Danio rerio slc20a2 – solute carrier family 20 (phosphate transporter), member 2 [ENSDARP00000124436]

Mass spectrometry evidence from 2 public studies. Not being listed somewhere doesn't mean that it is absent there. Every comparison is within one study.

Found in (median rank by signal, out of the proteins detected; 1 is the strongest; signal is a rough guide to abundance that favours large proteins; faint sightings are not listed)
- liver	no. 2900 of 5200 (1 study)
- ventricle	no. 3000 of 5000 (1 study)
- atrium	no. 3500 of 5300 (1 study)